Escherichia coli rimM – Ribosome maturation factor RimM [P0A7X6]

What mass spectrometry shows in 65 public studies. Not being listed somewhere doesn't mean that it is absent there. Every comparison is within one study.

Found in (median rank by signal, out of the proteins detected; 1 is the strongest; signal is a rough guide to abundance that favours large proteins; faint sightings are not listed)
  cultured cells (Escherichia coli with Escherichia virus T7): no. 520 of 2700 (1 study)
  cultured cells (Escherichia coli with Escherichia phage hildybeyeler): no. 580 of 2400 (1 study)
  cultured cells: no. 640 of 1800 (56 studies, middle half 470 to 820)
  cultured cells (Escherichia coli with Eggerthella lenta): no. 630 of 1300 (1 study)
  adhered cells: no. 570 of 1000 (1 study)
  cultured cells (Escherichia coli with Piromyces finnis): no. 750 of 1600 (1 study)
  biofilm: no. 910 of 2100 (2 studies, 850 to 980)
  SNU-C5 cells (Homo sapiens with Escherichia coli): no. 5800 of 9100 (1 study)

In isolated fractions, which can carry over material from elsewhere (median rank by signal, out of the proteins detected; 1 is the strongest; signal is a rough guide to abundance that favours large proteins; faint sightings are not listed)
  cultured cells, 30S ribosomal particles: no. 40 of 1000 (1 study)
  cultured cells, 20S particles: no. 43 of 1100 (1 study)
  cultured cells, ribosomes: no. 97 of 660 (1 study)
  cultured cells, 40S particles: no. 120 of 1000 (1 study)
  cultured cells, 50S ribosomal particles: no. 170 of 860 (1 study)
  cultured cells, insoluble fraction: no. 480 of 2000 (2 studies)
  cultured cells, soluble fraction: no. 500 of 2100 (1 study)

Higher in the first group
  Escherichia coli K-12 cells growing in LB | 90 min outgrowth vs stationary phase (0 min) | 4.8× (n=2)
  40S particles from sucrose gradients of Escherichia coli K-12 cells vs 50S ribosomal particles from sucrose gradients of Escherichia coli K-12 cells | 40S particles vs 50S particles, both in rneΔMTS strain | 2.2× (n=4)
  Escherichia coli K-12 MG1655 cultures | 5x rnpA49 amplification vs rnpA49 parent, both at 40 C | 2× (n=2)
  Escherichia coli ATCC 25922 cells grown in LB to early stationary phase | corramycin (0.125x MIC) vs DMSO | 1.7× (n=4)
  engineered formatotrophic Escherichia coli K4 strains carrying the mevalonate pathway plasmid | evolved K4Me2 vs K4e parental strain, during mevalonate production | 1.5× (n=4)

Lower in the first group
  Escherichia coli K-12 MG1655 cells grown in Gutnick minimal medium and nitrogen-starved for 24 h | sdsR deletion vs wild type | 1.6× (n=3)
  Escherichia coli K-12 MG1655 cells grown in Gutnick minimal medium and nitrogen-starved for 24 h | hfq deletion vs wild type | 1.6× (n=3)
  Escherichia coli K-12 MG1655 cultures | 5x rnpA49 amplification vs rnpA49 parent, both at 30 C | 1.3× (n=2)
  soluble fraction of E. coli delta metC cells grown in minimal medium to stationary phase | Resc4 expression vs natural metC expression | 1.7× (n=3)

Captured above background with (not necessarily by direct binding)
  soluble lysate of Escherichia coli on Ni-NTA columns | Resc4 pull-down vs column without bait | 52× (n=2)